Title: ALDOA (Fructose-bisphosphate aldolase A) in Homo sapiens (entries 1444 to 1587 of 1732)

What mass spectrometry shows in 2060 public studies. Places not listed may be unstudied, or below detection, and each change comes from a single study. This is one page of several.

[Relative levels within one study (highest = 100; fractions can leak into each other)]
• red blood cells 100, reticulocytes 55, bone marrow reticulocytes 38
• fractions of neural stem cells: cytosol 100, whole 94, nucleus 24
• red blood cells 100, dermal interstitial fluid 14, blood plasma 9
• fractions of DiFi cells: extracellular vesicles 100, heavy extracellular vesicles 48, non-vesicular fraction 25
• fractions of HEK293T cells: whole 100, microsomes 71, REEP5-positive ER membrane vesicles 32
• fractions of HEK293T cells: whole 100, microsomes 72, SEC61b-positive ER membrane vesicles 37
• fractions of MDA-MB-231 cells: large extracellular vesicles 100, motile vesicles 69, blebbisomes 64, small extracellular vesicles 22

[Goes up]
• human 22Rv1 prostate cancer cells; PeS-9 (4 µM, 48 h) vs DMSO vehicle: 1.7x (n=3)
• albumin-depleted amniotic fluid from pregnant women; about 31-33 weeks vs about 20 weeks of gestation: 2.1x (n=7)
• albumin-depleted amniotic fluid from pregnant women; about 31-33 weeks vs about 26 weeks of gestation: 1.7x (n=7)
• extracellular vesicles isolated from human amniotic fluid; term vs second trimester gestation: 1.9x (n=6)
• primary B cells isolated from human peripheral blood and cultured; EBV infection (4 days) vs uninfected: 1.7x (n=3)
• primary B cells isolated from human peripheral blood and cultured; EBV infection (7 days) vs uninfected: 1.7x (n=3)
• primary B cells isolated from human peripheral blood and cultured; EBV infection (14 days) vs uninfected: 1.8x (n=3)
• primary B cells isolated from human peripheral blood and cultured; EBV infection (28 days) vs uninfected: 1.6x (n=3)
• blood plasma fractions of elderly patients after depletion of abundant proteins; activated platelet-rich plasma vs platelet-poor plasma: 31x (n=32)
• serum of patients undergoing elective major surgery; first postoperative day vs before surgery: 1.6x (n=20)
• serum from human adults; ARDS vs healthy controls: 2.5x (n=5)
• cultured human bone marrow mesenchymal stem cells; anoxia vs 20% oxygen: 1.9x (n=3)
• cultured human bone marrow mesenchymal stem cells; ischemia vs 20% oxygen: 2.1x (n=3)
• surgically resected breast tissue from patients with triple-negative breast cancer; triple-negative breast tumor vs matched adjacent non-tumor tissue: 1.9x (n=9)
• human C3A hepatocellular carcinoma cells; 3D culture vs 2D culture: 3.9x (n=3)
• human Calu-3 cells; SARS-CoV-2 infection (24 h) vs mock: 2.6x (n=3)
• human cerebral organoids derived from stem cells; day 70 vs day 0 of differentiation: 1.5x (n=4)
• human cerebral organoids derived from stem cells; day 120 vs day 0 of differentiation: 1.7x (n=4)
• cerebrospinal fluid from human donors; 0.1% blood spike-in vs no blood: 2.9x (n=4)
• cerebrospinal fluid from human donors; 1% blood spike-in vs no blood: 8.5x (n=4)
• cerebrospinal fluid of older adults; Alzheimer's disease vs healthy controls: 1.8x (n=10)
• differentiated epithelial cells of human colon organoids grown in vitro vs stem cells of human colon organoids grown in vitro; differentiated cells vs stem cells: 2x (n=3)
• conditioned basal media from primary human coronary artery smooth muscle cells; wild-type anastellin (30 µM, 24 h) vs untreated: 2x (n=3)
• conditioned basal media from primary human coronary artery smooth muscle cells; L37AY40A mutant anastellin (30 µM, 24 h) vs untreated: 1.9x (n=3)
• conditioned medium of human H1299 leader subpopulation cells vs conditioned medium of human H1299 follower subpopulation cells; leader vs follower subpopulation: 2.2x (n=4)
• adipocytes differentiated in culture from stromal vascular fraction cells of human subcutaneous adipose tissue; rosiglitazone vs solvent control: 1.7x (n=7)
• conditioned medium of human DiFi colorectal cancer cells; 3D bioreactor vs 2D plate culture, exomeres: 3.3x (n=3)
• conditioned medium of human DiFi colorectal cancer cells; 3D bioreactor vs 2D plate culture, supermeres: 3.4x (n=3)
• microdissected parenchymal regions of pancreas from pancreatic ductal adenocarcinoma patients; neoplastic parenchyma vs histologically healthy acinar parenchyma: 1.6x (n=9)
• human HCC827 lung adenocarcinoma cells; gefitinib-resistant HCC827/GR vs parental HCC827: 1.7x (n=3)
• human HCT116 colorectal carcinoma cells; Melissa officinalis extract (375 µg/ml, 48 h) vs vehicle control: 1.3x (n=3)
• urea-soluble insoluble fraction of human HEK293 cells transfected with huntingtin exon 1 constructs; Httex1 72Q-GFP vs GFP alone: 3.1x (n=3)
• extracellular vesicles from human HEK-293T cells; TSPAN2 overexpression vs CD63 overexpression: 1.7x (n=3)
• human HEK293T cells; 0.2 mM CoCl2 (24 h) vs untreated: 1.5x (n=3)
• CD34-positive hematopoietic stem cells from mobilized peripheral blood of healthy donors, expanded in vitro; 14 days on 3D PDMS scaffolds vs day 0: 1.6x (n=4)
• culture medium of differentiated human HepaRG cells; 5 µM tebufenpyrad (24 h) vs DMSO solvent control: 2.2x (n=3)
• culture medium of differentiated human HepaRG cells; 10 µM tebufenpyrad (24 h) vs DMSO solvent control: 2.5x (n=3)
• immature hepatocytes (day 16 of differentiation) derived from human embryonic stem cells; HNF4A DNA-binding domain deletion vs wild type, at day 16: 2.6x (n=4)
• human HepG2 cells; DFX (iron chelator) treatment vs untreated: 1.4x (n=3)
• human HT29 colorectal cancer cells; PHD2 and GSTP1 double knockout vs control: 2x (n=3)
• human hTERT RPE-1 retinal pigment epithelial cells; ionizing radiation-induced senescence vs proliferating cells: 2.1x (n=4)
• NP-40-insoluble fraction of human IMR90 lung fibroblasts; replicative senescent vs proliferative: 1.5x (n=4)
• proliferative early-passage human IMR90 lung fibroblasts; Inflachromene (5 days) vs untreated: 2x (n=3)
• proliferative early-passage human IMR90 lung fibroblasts; serum starvation (0.01% FBS, 1 day) vs complete medium: 1.7x (n=3)
• human iPSC-derived cardiomyocytes; day 60 vs day 5 of maturation, wild type: 2.5x (n=3)
• human K562 cells with SNORD98 gene inactivated; PMA vs untreated, in SNORD98-inactivated cells: 1.6x (n=4)
• lysosomes isolated by Lyso-IP from human K562 CRISPRi cells (total lysosomal extract); ATP6V1E1 knockdown vs non-targeting control: 2.4x (n=3)
• adjacent non-tumour kidney tissue from patients with chromophobe renal cell carcinoma; chromophobe renal cell carcinoma tumour vs adjacent healthy kidney tissue: 3.3x (n=10)
• immortalized human KM155C25 skeletal muscle satellite cells; differentiation day 3 (72 h) vs proliferating myoblasts (day -1): 1.5x (n=3)
• immortalized human KM155C25 skeletal muscle satellite cells; differentiation day 4 (96 h) vs proliferating myoblasts (day -1): 1.8x (n=3)
• formalin-fixed paraffin-embedded liver tissue from patients with hepatocellular carcinoma; lymphocyte-rich hepatocellular carcinoma vs adjacent normal tissue: 1.8x (n=13)
• RIPA-soluble protein fraction of human liver tissue; severe alcohol-related hepatitis vs healthy liver: 2.5x (n=11)
• RIPA-soluble protein fraction of human liver tissue; alcohol-related cirrhosis vs healthy liver: 1.8x (n=11)
• human LNCaP cells grown in charcoal-stripped serum medium; 10 nM R1881 vs ethanol vehicle: 1.6x (n=3)
• membrane proteins from human lung adenocarcinoma cell lines; CL1-5 cell line vs CL1-0 cell line: 2.3x (n=3)
• human MDA-MB-231 breast cancer cells; palbociclib (7 days) vs DMSO, in serum-containing medium: 1.4x (n=2)
• human MDA-MB-231 breast cancer cells; palbociclib (7 days) vs DMSO, serum-free medium for the last 24 h: 1.4x (n=3)
• serum-free culture medium of human MDA-MB-231 breast cancer cells; palbociclib (7 days) vs DMSO: 1.6x (n=3)
• human MO3.13 oligodendroglial cell line; PMA vs untreated: 1.6x (n=3)
• primary human myotubes differentiated in culture from skeletal muscle myoblasts in serum-free medium; IGF1 supplementation vs none, day 9 of differentiation: 1.5x (n=4)
• primary human myotubes differentiated in culture from skeletal muscle myoblasts in serum-free medium; day 10 vs day 1 of differentiation, with IGF1: 1.7x (n=4)
• neutrophil extracellular traps released by human blood neutrophils; PAR2 agonist AC 264613 (100 µM, 3 h) vs untreated: 2.5x (n=3)
• formalin-fixed paraffin-embedded pancreas tissue from people; pancreatic ductal adenocarcinoma vs normal: 2.4x (n=9)
• pancreatic cells differentiated in vitro from human embryonic stem cell line HUES8; day 59 duct-like organoids vs day 13 pancreatic progenitors: 2x (n=3)
• human erythrocytes isolated from peripheral blood vs human circulating reticulocytes isolated from peripheral blood; erythrocytes vs circulating reticulocytes: 1.8x (n=4)
• erythrocyte membrane vesicles from human donor erythrocytes, purified by ultracentrifugation on a citrate cushion; blood frozen at -80 °C for 21 days vs fresh, ultracentrifuged vesicles: 2.6x (n=3)
• human RPE1 cells arrested in G1 with palbociclib; palbociclib 6 days vs 2 days: 1.4x (n=3)
• human RPE1 cells arrested in G1 with palbociclib; palbociclib alone (enlarged) vs palbociclib plus Torin1 for 6 days: 1.6x (n=3)
• proteinase K-resistant amyloid-enriched pellet from human RT4 bladder cancer cells; formic acid vs water resuspension of the pellet: 9.1x (n=3)
• human SK-HEP-1 hepatocellular carcinoma cells; 3D culture vs 2D culture: 1.7x (n=4)
• human SK-MEL-2 melanoma cells; CDS2 knockout vs control sgRNA: 1.5x (n=4)
• postoperative abdominal drain fluid from patients after pancreatic surgery; postoperative leakage vs no leakage, day 3 after surgery: 2.2x (n=14)
• tumour interstitial fluid from human skin tumour biopsies; squamous cell carcinoma vs basal cell carcinoma: 1.9x (n=7)
• tissue-engineered human veins; reconditioning with whole blood vs decellularized: 3x (n=15)

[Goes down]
• human 22Rv1 prostate cancer cells vs human RWPE-1 benign prostate epithelial cells; 22Rv1 prostate cancer cells vs benign RWPE-1 cells, both in MEM: 1.6x (n=3)
• human ASC/TERT1 adipose-derived mesenchymal stem cells carrying an empty vector; osteogenic induction for 14 days vs growth medium (day 0), mock control cells: 1.9x (n=3)
• human ASC/TERT1 adipose-derived mesenchymal stem cells carrying a control shRNA vector; osteogenic induction for 14 days vs growth medium (day 0), control shRNA cells: 2.4x (n=3)
• immunodepleted blood plasma of adult volunteers in a typhoid challenge study; wild-type toxigenic S. Typhi infection at diagnosis vs baseline before infection: 1.8x (n=10)
• serum from human adults depleted of abundant proteins; 4 months after COVID-19 vs acute phase: 1.6x (n=16)
• human bone marrow-derived mesenchymal stromal cells expanded in culture; adipogenic differentiation (14 days) vs undifferentiated: 2.7x (n=5)
• cultured human cancer cells; IMT1 (96 h) vs untreated: 1.5x (n=5)
• cultured human cells; FBL knockdown vs scrambled control, 96 h: 1.3x (n=3)
• cultured human cells; STM METTL3 inhibitor vs DMSO: 1.3x (n=4)
• human neural stem cells differentiated in culture for 14 days vs human neural stem cells in culture; 14 days of differentiation (PBS) vs undifferentiated: 1.7x (n=3)
• human neocortex-derived neuroepithelial stem cell cultures; 30 days of differentiation vs undifferentiated stem cells: 1.9x (n=3)
• embryoid bodies differentiated from human HS980 embryonic stem cells vs human HS980 embryonic stem cells; embryoid body differentiation vs undifferentiated stem cells: 1.3x (n=3)
• human HEK293 cells; MRPS27 knockout vs wild type: 1.8x (n=4)
• human HEK293 cells; MRPS31 knockout vs wild type: 1.6x (n=4)
• mitochondria isolated from human HEK293 cells; GTPBP8 knockout vs wild type: 2x (n=3)
• human HEK293T cells; cPDS vs untreated: 1.6x (n=5)
• human HEK293T cells; cysteine-free vs cysteine-containing medium, LRRC58 siRNA: 1.5x (n=3)
• human HFFF-TERT fibroblasts; MG132 (from 2 h after infection) vs no MG132, in vaccinia virus infection at 12 h: 1.4x (n=3)
• induced hepatocytes differentiated from human iPSCs in culture vs human induced pluripotent stem cells; induced hepatocytes vs iPSCs, both control: 1.8x (n=5)
• human hiPSC-derived Ngn2-induced neurons vs human hiPSCs; Ngn2-induced neurons (18 days) vs hiPSCs: 2x (n=2)
• H9 human embryonic stem cells differentiating into induced neurons by NGN2 induction; day 2 vs day 0 of neuronal differentiation: 1.4x (n=2)
• H9 human embryonic stem cells differentiating into induced neurons by NGN2 induction; day 4 vs day 0 of neuronal differentiation: 2x (n=2)
• H9 human embryonic stem cells differentiating into induced neurons by NGN2 induction; day 6 vs day 0 of neuronal differentiation: 2.7x (n=2)
• H9 human embryonic stem cells differentiating into induced neurons by NGN2 induction; day 8 vs day 0 of neuronal differentiation: 2.3x (n=2); this study has 2 more such comparisons
• human iPSC-derived NGN2-induced glial-free excitatory neurons (igNeurons) differentiated from iPSCs; 9 days of differentiation vs undifferentiated iPSCs: 1.9x (n=3)
• human iPSC-derived cells carrying doxycycline-inducible NGN2, cultured feeder-free; day 14 of neuronal induction vs undifferentiated iPSCs: 1.8x (n=3)
• human KOLF2.1J iPSCs differentiated into neurons in culture; day 3 of neuronal differentiation vs undifferentiated iPSCs: 1.7x (n=5)
• human KOLF2.1J iPSCs differentiated into neurons in culture; day 7 of neuronal differentiation vs undifferentiated iPSCs: 2.2x (n=5)
• human KOLF2.1J iPSCs differentiated into neurons in culture; day 10 of neuronal differentiation vs undifferentiated iPSCs: 1.8x (n=5)
• human KOLF2.1J iPSCs differentiated into neurons in culture; day 14 of neuronal differentiation vs undifferentiated iPSCs: 1.7x (n=5)
• human KOLF2.1J iPSCs differentiated into neurons in culture; day 21 of neuronal differentiation vs undifferentiated iPSCs: 1.6x (n=5)
• human NGN3-inducible iPSC-derived neurons (NGN3m line) differentiated in culture; day 5 vs day 0 of doxycycline-induced NGN3 differentiation: 2.3x (n=3)
• human NGN3-inducible iPSC-derived neurons (NGN3m line) differentiated in culture; day 5 vs day 3 of doxycycline-induced NGN3 differentiation: 1.6x (n=3)
• human iPSC-derived (KOLF2.1J) neurons differentiated for 21 days; HSV-1 (MOI 1, 5 days) vs mock infection: 1.5x (n=3)
• human Ff-I01 iPSCs differentiated into hepatocyte-like cells in 2D culture; day 7 of differentiation vs day 0 iPSCs: 3.2x (n=3)
• human Ff-I01 iPSCs differentiated into hepatocyte-like cells in 2D culture; day 9 of differentiation vs day 0 iPSCs: 3.5x (n=3)
• human Ff-I01 iPSCs differentiated into hepatocyte-like cells in 2D culture; day 11 of differentiation vs day 0 iPSCs: 4.4x (n=3)
• human Ff-I01 iPSCs differentiated into hepatocyte-like cells in 2D culture; day 13 of differentiation vs day 0 iPSCs: 4.7x (n=3); this study has 2 more such comparisons
• human K562 chronic myeloid leukemia cells and their imatinib-resistant derivative ImR; imatinib-resistant ImR vs parental K562, both drug-free: 2x (n=4)
• fresh-frozen tumour tissue from patients with liver or bile duct cancers; hepatocellular carcinoma vs intrahepatic cholangiocarcinoma on normal liver: 5x (n=6)
• 3D neural stem cell spheroids derived from human SBAD2 iPSCs by neural induction vs human SBAD2 induced pluripotent stem cells; day 21 neural stem cells vs day 0 iPSCs: 1.8x (n=5)
• human PaTu-8902 pancreatic cancer cells; 500 nM brequinar (24 h) vs DMSO: 1.6x (n=3)
• human PaTu-8902 pancreatic cancer cells; 5 uM brequinar (24 h) vs DMSO: 1.5x (n=3)
• human PaTu-8902 pancreatic cancer cells; 500 nM brequinar (7 days) vs DMSO: 1.7x (n=3)
• human PaTu-8902 pancreatic cancer cells; 5 uM brequinar (7 days) vs DMSO: 1.6x (n=3)
• bioprinted 3D vascularized placenta barrier tissue models made from primary human trophoblasts and stroma cells; late-stage vs early-stage model: 3x (n=3)
• human ReNcell neural stem cells differentiated into neurons; day 18 vs day 0 of neuronal induction, 3D culture: 1.6x (n=2)
• in vitro differentiated human SGBS adipocytes; 10 µM TBBPA vs DMSO (8 days): 1.8x (n=4)
• in vitro differentiated human SGBS adipocytes; 10 µM TCBPA vs DMSO (8 days): 1.6x (n=4)
• human SH-SY5Y neuroblastoma cells; differentiated vs undifferentiated, wild type: 1.5x (n=3)
• human SH-SY5Y neuroblastoma cells; retinoic acid in 10% FBS for 6 days vs undifferentiated: 1.6x (n=3)
• human SH-SY5Y neuroblastoma cells; retinoic acid in 3% FBS for 6 days vs undifferentiated: 1.6x (n=3)
• human pluripotent stem cells differentiating into cerebral organoids; 4 days vs 0 min of differentiation: 1.3x (n=4)
• human pluripotent stem cells differentiating into cerebral organoids; 8 days vs 0 min of differentiation: 1.3x (n=4)
• human SW620 colorectal cancer cells; oxaliplatin vs untreated, both with scramble siRNA: 2.1x (n=3)
• human SW620 colorectal adenocarcinoma cells vs human SW480 colorectal adenocarcinoma cells; SW620 vs SW480 cells: 1.7x (n=3)
• culture supernatant of human U937 cells; TNF plus Smac mimetic plus IDN-6556 (3 h) vs untreated: 1.6x (n=4)
• culture supernatant of human U937 cells; TNF plus Smac mimetic plus IDN-6556 (7 h) vs untreated: 1.6x (n=4)
• human U937 promonocytic cells; DON vs untreated: 1.4x (n=3)
• human U937 promonocytic cells; DON plus prostratin vs untreated: 1.3x (n=3)

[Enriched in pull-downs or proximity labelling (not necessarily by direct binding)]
• anti-FLAG pull-downs from human 293 cells transfected with FLAG-AK2 vs anti-FLAG pull-downs from human 293 cells transfected with empty vector; FLAG-AK2 pull-down vs empty vector pull-down, both SDA crosslinked in cells: 3x (n=3)
• PhastID proximity-labeling streptavidin pull-downs from human A549 cells; KRAS G12C PhastID pull-down vs no-bait control: 14x (n=3)
• PhastID proximity-labeling streptavidin pull-downs from human A549 cells; KRAS G12D PhastID pull-down vs no-bait control: 4.7x (n=3)